**A0A384MTQ5, Terpene cyclase/mutase family member, Homo sapiens**

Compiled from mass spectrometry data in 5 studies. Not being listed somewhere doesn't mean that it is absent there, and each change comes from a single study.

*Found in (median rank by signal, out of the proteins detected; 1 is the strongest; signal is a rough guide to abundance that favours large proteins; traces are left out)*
gingival fibroblasts (Homo sapiens with Human alphaherpesvirus 1)	#860 of 5200 (1 study)
LM2 cells	#1300 of 7400 (1 study)
blood platelets	#1900 of 4100 (1 study)

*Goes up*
day 12 of HC3X differentiation vs day 0 undifferentiated, in human induced pluripotent stem cells undergoing hepatogenic differentiation: 2x (n=4)
day 20 of HC3X differentiation vs day 0 undifferentiated, in human induced pluripotent stem cells undergoing hepatogenic differentiation: 1.8x (n=4)

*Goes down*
interferon gamma (M1 polarisation) vs M-CSF-only control, in surface proteins of human monocyte-derived macrophages differentiated in culture from CD14+ blood monocytes: 2.1x (n=2)
interleukin-4 (M2a polarisation) vs M-CSF-only control, in surface proteins of human monocyte-derived macrophages differentiated in culture from CD14+ blood monocytes: 2.2x (n=2)